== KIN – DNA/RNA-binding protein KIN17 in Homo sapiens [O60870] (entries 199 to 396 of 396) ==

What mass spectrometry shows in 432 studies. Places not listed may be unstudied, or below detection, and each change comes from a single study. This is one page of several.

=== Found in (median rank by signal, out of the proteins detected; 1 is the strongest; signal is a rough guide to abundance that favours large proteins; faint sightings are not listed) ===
MOLM-13 cells — rank 4000 of 7600 (2 studies, 3600 to 4500)
PANC-1 cells — rank 3900 of 7200 (4 studies, 3000 to 4900)
THP-1 macrophages — rank 3900 of 7100 (1 study)
ERα-CALUX cells — rank 3200 of 4700 (1 study)
glioblastoma cells — rank 3900 of 7200 (1 study)
SW1463 cells — rank 4300 of 8600 (1 study)
BT-20 cells — rank 4200 of 8100 (1 study)
SU.86.86 cells — rank 4200 of 7900 (1 study)
DAOY cells — rank 3900 of 7000 (1 study)
neural stem cells — rank 4300 of 8400 (2 studies, 4100 to 4500)
tumor pericytes — rank 3500 of 5600 (1 study)
ARPE-19 cells — rank 4300 of 8300 (1 study)
OV81.2 cells — rank 4100 of 7200 (1 study)
lung endothelial cells — rank 4400 of 8500 (1 study)
OECM-1 cells — rank 3900 of 6700 (1 study)
OCI-AML3 cells — rank 3800 of 6000 (1 study)
kidney endothelial cells — rank 4500 of 8500 (1 study)
NCI-H1975 cells — rank 4300 of 7900 (1 study)
A549 cells (Homo sapiens with Human adenovirus C serotype 5) — rank 3600 of 5600 (1 study)
A549-hACE2 cells — rank 4000 of 6700 (1 study)
HMC3 cells — rank 4400 of 8200 (1 study)
HFFF-TERT fibroblasts (Homo sapiens with Vaccinia virus) — rank 4100 of 6900 (2 studies)
T47D cells — rank 3800 of 5900 (3 studies, 2900 to 3800)
BT-549 cells — rank 4200 of 7200 (2 studies, 4100 to 4200)
LS1034 cells — rank 4300 of 7900 (1 study)
peripheral blood mononuclear cells — rank 3900 of 6300 (3 studies, 2700 to 4500)
Hep3B2.1-7 cells — rank 4000 of 6600 (1 study)
A549-hACE2 cells (Homo sapiens with Severe acute respiratory syndrome coronavirus 2) — rank 4000 of 6700 (1 study)
H460 cells — rank 4000 of 6500 (1 study)
PEO1 cells — rank 3900 of 6300 (1 study)
A375R cells — rank 3700 of 5600 (1 study)
LNCaP cells — rank 4000 of 6700 (3 studies, 3600 to 4600)
NB4 cells — rank 3800 of 6000 (1 study)
COR-L24 cells — rank 4600 of 8500 (1 study)
liver endothelial cells — rank 4600 of 8400 (1 study)
PSN1 cells — rank 4700 of 8900 (1 study)
SKOV3-IP1 cells — rank 4000 of 6300 (1 study)
induced neurons — rank 4400 of 7600 (3 studies, 1700 to 5700)
HEL cells — rank 3700 of 5500 (1 study)
THP-1 macrophages (Homo sapiens with Vaccinia virus) — rank 4300 of 7200 (1 study)
iPSC-derived myoblasts — rank 3800 of 5700 (1 study)
KM12SM cells — rank 4100 of 6700 (1 study)
ML-2 cells — rank 3900 of 5800 (1 study)
SD-1 cells — rank 3800 of 5700 (1 study)
cortical organoids — rank 4000 of 6100 (1 study)
prostate cancer cells — rank 5000 of 9600 (1 study)
SK-MEL-2 cells — rank 4100 of 6600 (1 study)
SIG-M5 cells — rank 3900 of 5800 (1 study)
peripheral blood leukemia cells — rank 3800 of 5500 (1 study)
U1 cells (Homo sapiens with Human immunodeficiency virus 1) — rank 4100 of 6400 (1 study)
HFFF2 cells — rank 4200 of 6700 (1 study)
cancer-associated fibroblasts — rank 4100 of 6400 (1 study)
PC-3 cells — rank 4700 of 8300 (2 studies, 4500 to 4900)
DU145 cells — rank 4000 of 6000 (1 study)
BT-474 cells — rank 4700 of 8000 (2 studies, 3800 to 5600)
22Rv1 cells — rank 4500 of 7300 (1 study)
cardiac endothelial cells — rank 4800 of 8400 (1 study)
Merkel cell carcinoma xenograft tumor (Homo sapiens with Mus musculus) — rank 5400 of 11000 (1 study)
TT cells — rank 4700 of 8100 (1 study)
CD34+ hematopoietic stem/progenitor cells — rank 4400 of 7000 (1 study)
iPSC-derived microglia — rank 4300 of 6700 (2 studies, 4100 to 4600)
gastric cancer cell lines — rank 4600 of 7500 (1 study)
endothelial colony forming cells — rank 4900 of 8300 (1 study)
blood outgrowth endothelial cells — rank 4900 of 8300 (1 study)
SNU-423 cells — rank 4400 of 6600 (1 study)
iPSC-derived endothelial cells — rank 4400 of 6700 (1 study)
NB1 cells — rank 5000 of 8300 (2 studies, 4200 to 5800)
D283 Med cells — rank 5300 of 9600 (1 study)
mesenchymal stem cells — rank 4500 of 6900 (2 studies, 4200 to 4900)
KM12C cells — rank 4500 of 6800 (1 study)
renal proximal tubular epithelial cells (Homo sapiens with BK polyomavirus) — rank 4800 of 7500 (1 study)
urothelial cells — rank 4800 of 7500 (1 study)
renal proximal tubular epithelial cells — rank 4900 of 7500 (1 study)
GAMG cells — rank 4700 of 7000 (2 studies, 4500 to 4900)
placenta barrier model — rank 4700 of 7000 (1 study)
medulloblastoma — rank 5200 of 8200 (1 study)
medulloblastoma tumor — rank 5200 of 8300 (1 study)
DLD-1 cells — rank 5600 of 9300 (2 studies)
VCaP cells — rank 4900 of 7100 (1 study)
urothelial cells (Homo sapiens with BK polyomavirus) — rank 5000 of 7500 (1 study)
QBI-293 cells — rank 4800 of 7000 (1 study)
cholangiocytes — rank 5100 of 7500 (1 study)
colon organoids — rank 5200 of 7500 (1 study)
colorectal tumor — rank 6200 of 10000 (1 study)
OVCAR-3 cells — rank 5800 of 8700 (2 studies, 5000 to 6600)
lung — rank 6600 of 9800 (2 studies, 6000 to 7100)

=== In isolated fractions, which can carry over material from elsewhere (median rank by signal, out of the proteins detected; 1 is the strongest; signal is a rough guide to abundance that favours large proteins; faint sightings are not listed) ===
Huh7 cells, nucleus — rank 740 of 4200 (1 study)
HEK293 cells, chromatin — rank 830 of 4500 (1 study)
BEAS-2B cells, nucleus — rank 760 of 3600 (1 study)
NLF cells, plasma membrane — rank 1300 of 4300 (1 study)
HEK293T cells, microsomes — rank 1600 of 5600 (1 study)
fibroblasts, nucleus — rank 1800 of 6600 (1 study)
fibroblasts, nucleus (Homo sapiens with Murine respirovirus) — rank 1800 of 6600 (1 study)

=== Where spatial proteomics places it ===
nucleus — U2OS cells, NCI-H1568 cells, NCI-H1975 cells, NCI-H2009 cells, NCI-H727 cells, Flp-In 293 cells, iNeurons, CFBE41o- cells
high-density nucleosol, including ribosome — HCC827 cells, MCF7 cells, NCI-H322 cells, U251 cells

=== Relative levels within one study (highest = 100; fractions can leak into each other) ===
HCC1187 cells 100, HCC70 cells 83, HCC1569 cells 67, MCF7 cells 64, down to SK-BR-3 cells 49
embryoid bodies 100, induced pluripotent stem cells 94, foreskin fibroblasts 46
embryonic stem cells 100, embryoid bodies 73, foreskin fibroblasts 47
THP-1 cells 100, RS4;11 cells 95, Kasumi-1 cells 92, HEL92.1.7 cells 91, down to MM6 cells 20
RPMI-7951 cells 100, SK-MEL-1 cells 54, A375 cells 44, SK-MEL-3 cells 38, down to G-361 cells 36
induced pluripotent stem cells 100, iPSC-derived endothelial cells 27, HUVEC 18
HEK293T cells 100, Jurkat cells 62, SK-N-AS cells 50, CAL-33 cells 44
HEK293T cells 100, U2OS cells 72, HCT116 cells 71, RPE1 cells 46
PLC/PRF/5 cells 100, HLF cells 67, HepG2 cells 61, HuH-6 cells 61, down to SNU-182 cells 12
BLM cells 100, SK-MEL-147 cells 90, SK-MEL-2 cells 85, Jurkat cells 82, down to NCI-H1975 cells 45
MIA PaCa-2 cells 100, AsPC-1 cells 76, PANC-1 cells 67, HPAC cells 54, down to Panc 10.05 cells 24
PLC/PRF/5 cells 100, HLF cells 67, HepG2 cells 61, Huh-6 cells 61, down to SNU-182 cells 12
fractions of neural stem cells: nucleus 100, whole 29, cytosol 29
MOLM-16 cells 100, K562 cells 94, NOMO-1 cells 37
fractions of HEK293T cells: whole 100, microsomes 75, SEC61b-positive ER membrane vesicles 26

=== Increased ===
DZNep vs vehicle, mock-infected — human A549-ACE2 cells — quantified only in mock DZNep (n=4)
neoplastic parenchyma vs histologically healthy acinar parenchyma — microdissected parenchymal regions of pancreas from pancreatic ductal adenocarcinoma patients — 2.4× (n=9)
heat shock vs control — crude chromatin fraction of human HEK293 cells — 2× (n=3)
heat shock followed by recovery vs control — crude chromatin fraction of human HEK293 cells — 1.8× (n=3)
MG132 vs DMSO in cysteine-free medium — human HEK293T cells — 1.6× (n=4)
day 4 of differentiation vs day 0 iPSCs — human Ff-I01 iPSCs differentiated into hepatocyte-like cells in 2D culture — 1.5× (n=2)
VZV infection (48 h) vs uninfected — human SK-N-BE2 neuroblastoma cells — 1.6× (n=12)
reconditioning with whole blood vs decellularized — tissue-engineered human veins — 1.7× (n=15)

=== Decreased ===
6 Gy irradiation (48 h) vs untreated, in PBRM1 knockout cells — human 1BR3-hTERT immortalized fibroblasts — 1.5× (n=2)
22Rv1 prostate cancer cells vs benign RWPE-1 cells, both in MEM — human 22Rv1 prostate cancer cells vs human RWPE-1 benign prostate epithelial cells — 1.5× (n=3)
PR8 wild-type influenza A virus infection vs mock — human A549 cells — 1.7× (n=6)
bleomycin (60 ug/mL, 72 h) vs DMSO control — human A549 lung adenocarcinoma cells — 1.9× (n=5)
embryoid body differentiation vs undifferentiated stem cells — embryoid bodies differentiated from human HS980 embryonic stem cells vs human HS980 embryonic stem cells — 1.4× (n=3)
indisulam (24 h) vs DMSO — human HCT116 cells — 1.8× (n=6)
25 µM mitragynine (24 h) vs DMSO vehicle — human HT-29 colorectal adenocarcinoma cells — 1.7× (n=5)
50 µM mitragynine (24 h) vs DMSO vehicle — human HT-29 colorectal adenocarcinoma cells — 1.7× (n=5)
replicative senescent vs proliferative — NP-40-insoluble fraction of human IMR90 lung fibroblasts — 1.6× (n=4)
replicative senescent vs proliferative, both ATP-supplemented — NP-40-insoluble fraction of human IMR90 lung fibroblasts — 1.6× (n=4)
Inflachromene (5 days) vs untreated — proliferative early-passage human IMR90 lung fibroblasts — 1.6× (n=3)
induced hepatocytes vs iPSCs, both control — induced hepatocytes differentiated from human iPSCs in culture vs human induced pluripotent stem cells — 2× (n=5)
Ngn2-induced neurons (18 days) vs hiPSCs — human hiPSC-derived Ngn2-induced neurons vs human hiPSCs — 3.7× (n=2)
day 1 vs day 0 of neuronal differentiation — H9 human embryonic stem cells differentiating into induced neurons by NGN2 induction — 1.4× (n=2)
day 2 vs day 0 of neuronal differentiation — H9 human embryonic stem cells differentiating into induced neurons by NGN2 induction — 1.7× (n=2)
day 4 vs day 0 of neuronal differentiation — H9 human embryonic stem cells differentiating into induced neurons by NGN2 induction — 2× (n=2)
day 6 vs day 0 of neuronal differentiation — H9 human embryonic stem cells differentiating into induced neurons by NGN2 induction — 2× (n=2); this study has 3 more such comparisons
day 7 of neuronal induction vs undifferentiated iPSCs — human iPSC-derived cells carrying doxycycline-inducible NGN2, cultured feeder-free — 2.6× (n=3)
day 14 of neuronal induction vs undifferentiated iPSCs — human iPSC-derived cells carrying doxycycline-inducible NGN2, cultured feeder-free — 2.5× (n=3)
day 60 vs day 5 of maturation, wild type — human iPSC-derived cardiomyocytes — 9.8× (n=3)
day 60 vs day 5 of maturation, cTnC D65A mutant — human iPSC-derived cardiomyocytes — 9.7× (n=3)
iPSC-derived endothelial cells (day 21) vs undifferentiated iPSCs — human iPSC-derived endothelial cells vs human induced pluripotent stem cells — 3.3× (n=3)
day 17 of differentiation vs day 0 — human induced pluripotent stem cells differentiated into keratinocytes in culture — 2.4× (n=5)
day 7 of neuronal differentiation vs undifferentiated iPSCs — human KOLF2.1J iPSCs differentiated into neurons in culture — 2.8× (n=5)
day 10 of neuronal differentiation vs undifferentiated iPSCs — human KOLF2.1J iPSCs differentiated into neurons in culture — 4.7× (n=5)
day 14 of neuronal differentiation vs undifferentiated iPSCs — human KOLF2.1J iPSCs differentiated into neurons in culture — 6.1× (n=5)
day 21 of neuronal differentiation vs undifferentiated iPSCs — human KOLF2.1J iPSCs differentiated into neurons in culture — 5.8× (n=5)
day 28 of neuronal differentiation vs undifferentiated iPSCs — human KOLF2.1J iPSCs differentiated into neurons in culture — 3.8× (n=5)
day 5 vs day 0 of doxycycline-induced NGN3 differentiation — human NGN3-inducible iPSC-derived neurons (NGN3m line) differentiated in culture — 1.9× (n=3)
day 13 of differentiation vs day 0 iPSCs — human Ff-I01 iPSCs differentiated into hepatocyte-like cells in 2D culture — 1.5× (n=3)
day 17 of differentiation vs day 0 iPSCs — human Ff-I01 iPSCs differentiated into hepatocyte-like cells in 2D culture — 2.5× (n=2)
day 21 of differentiation vs day 0 iPSCs — human Ff-I01 iPSCs differentiated into hepatocyte-like cells in 2D culture — 2.5× (n=3)
PMA vs untreated, in SNORD91A-inactivated cells — human K562 cells with SNORD91A gene inactivated — 2.3× (n=4)
heat shock (0 h recovery) vs mock shock — NP-40-soluble proteins of human K562 cells — 2× (n=3)
heat shock (1 h recovery) vs mock shock — NP-40-soluble proteins of human K562 cells — 1.8× (n=3)
heat shock (2 h recovery) vs mock shock — NP-40-soluble proteins of human K562 cells — 1.6× (n=3)
heat shock (3 h recovery) vs mock shock — NP-40-soluble proteins of human K562 cells — 1.4× (n=3)
day 15 of differentiation vs day 0, wild type — human LUHMES cells differentiated towards neurons in culture — 2.8× (n=3)
CD44 siRNA knockdown vs control — human MDA-MB-231 breast cancer cells — 1.3× (n=3)
palbociclib (7 days) vs DMSO, in serum-containing medium — human MDA-MB-231 breast cancer cells — 2.8× (n=2)
palbociclib (7 days) vs DMSO, serum-free medium for the last 24 h — human MDA-MB-231 breast cancer cells — 2.5× (n=3)
5 uM brequinar (24 h) vs DMSO — human PaTu-8988T pancreatic cancer cells — 1.4× (n=3)
PC3 prostate cancer cells vs benign RWPE-1 cells, both in MEM — human PC3 prostate cancer cells vs human RWPE-1 benign prostate epithelial cells — 1.5× (n=3)
day 3 vs day 0 of neuronal induction, 2D culture — human ReNcell neural stem cells differentiated into neurons — 1.5× (n=2)
day 8 vs day 0 of neuronal induction, 2D culture — human ReNcell neural stem cells differentiated into neurons — 2× (n=2)
day 18 vs day 0 of neuronal induction, 2D culture — human ReNcell neural stem cells differentiated into neurons — 2× (n=2)
day 3 vs day 0 of neuronal induction, 3D culture — human ReNcell neural stem cells differentiated into neurons — 1.3× (n=2); this study has 2 more such comparisons
differentiated vs undifferentiated, wild type — human SH-SY5Y neuroblastoma cells — 1.6× (n=3)
FT671 vs DMSO, undifferentiated — human SH-SY5Y neuroblastoma cells — 1.5× (n=3)
differentiation for 10 days vs undifferentiated, wild type — human SH-SY5Y neuroblastoma cells — 1.7× (n=3)
MVA infection (12 h) vs mock-infected (12 h) — PMA-differentiated human THP-1 macrophages — 1.4× (n=2)
MVA infection with cytosine arabinoside (12 h) vs mock-infected (12 h) — PMA-differentiated human THP-1 macrophages — 1.4× (n=2)
PMA-differentiated M0 macrophages vs undifferentiated THP-1 monocytes — PMA-differentiated human THP-1 macrophages vs human THP-1 cells — 1.8× (n=3)
aging vs control — human WI-38 fibroblast cells — 2.4×

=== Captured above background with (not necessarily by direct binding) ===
BirA*-ARGLU1 pull-down vs BirA* alone, both vehicle-treated — BioID streptavidin pull-downs of BirA*-ARGLU1 from human Flp-In T-REx 293 cells vs streptavidin pull-downs of BirA* control from human Flp-In T-REx 293 cells — quantified only in ARGLU1 vehicle (n=2)
anti-FLAG (FLAG-TCF7L1) pull-down vs IgG control — chromatin immunoprecipitates from doxycycline-induced human H9-TCF7L1 embryonic stem cells — 15× (n=3)
full-length RNPS1-TurboID vs NLS-TurboID control — streptavidin pull-downs of biotinylated proteins from human HEK293 Flp-In T-REx cells expressing FLAG-TurboID constructs — quantified only in RNPS1 full-length (n=4)
full-length RNPS1-UltraID vs NLS-UltraID control — streptavidin pull-downs of biotinylated proteins from human HEK293 Flp-In T-REx cells expressing Myc-UltraID constructs — quantified only in RNPS1 full-length (n=4)
BmTyr with Cu labeling vs untransfected — human HEK293T cells, nucleus proximity-labeling samples — quantified only in BmTyr Cu (n=3)
organic solvent extraction of cross-linked nucleic acid-protein complexes vs total cell lysate — human 293T cells — 3.6× (n=3)

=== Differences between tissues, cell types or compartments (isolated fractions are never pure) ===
nucleus vs cytosol, resting cells — Homo sapiens CD4+ T cells — 2.6× higher (n=3)
nucleus vs cytoplasm in mock-infected cells — Homo sapiens cultured cells — 10× higher (n=4)
fibroblasts vs iPSCs — Homo sapiens — 2× lower (n=3)
foreskin fibroblasts vs H9 embryonic stem cells — Homo sapiens — 1.4× lower (n=3)
foreskin fibroblasts vs HS980 embryonic stem cells — Homo sapiens — 2.1× lower (n=3)
immortalized HCMEC/D3 cells vs primary HBMVEC — Homo sapiens — 1.5× higher (n=3)
HCT116 vs HCT15 cells, both with BSA vehicle — Homo sapiens — 1.8× higher (n=6)
nuclear fraction vs cytoplasmic fraction — Homo sapiens HEK293F cells — 4.9× higher (n=4)
HepG2 cells vs PH5CH hepatocytes — Homo sapiens — 1.5× higher (n=3)
HLE cells vs PH5CH hepatocytes — Homo sapiens — 1.5× higher (n=3)
HUVECs vs iPSCs — Homo sapiens — 5.1× lower (n=3)
CD44-negative GLAST-negative oligodendrocyte-like cells vs CD44-positive GLAST-positive astrocyte-like cells — sorted cells of the IDH1-mutant astrocytoma-derived line LGG275 after growth factor withdrawal — 1.7× higher (n=3)
nucleus vs whole cell input — human neural stem cells — 3.2× higher (n=4)
nucleus vs cytosol — human neural stem cells — 3.4× higher (n=4)

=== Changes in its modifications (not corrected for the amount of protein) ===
S238 phosphorylation (O60870): cisplatin for 24 h vs untreated, V5 control cells — human OVCAR5 ovarian cancer cells — quantified only in V5 untreated (n=4)
S238 phosphorylation (O60870): USP7 inhibitor (2 h) vs untreated — human retinal pigment epithelial cells — 1.6× higher (n=3)
S238 phosphorylation (O60870): USP7 inhibitor (4 h) vs untreated — human retinal pigment epithelial cells — 1.9× higher (n=2)
S238 phosphorylation (O60870): okadaic acid vs untreated — human retinal pigment epithelial cells — 2.3× higher (n=3)
S238 phosphorylation (O60870): DYRK1A(WT)-SFB overexpression vs parental — human RPE-1 retinal pigment epithelial cells — 1.8× lower (n=4)
S238 phosphorylation (O60870): kinase-dead DYRK1A(K188R)-SFB vs wild-type DYRK1A-SFB overexpression — human RPE-1 retinal pigment epithelial cells — 1.7× higher (n=4)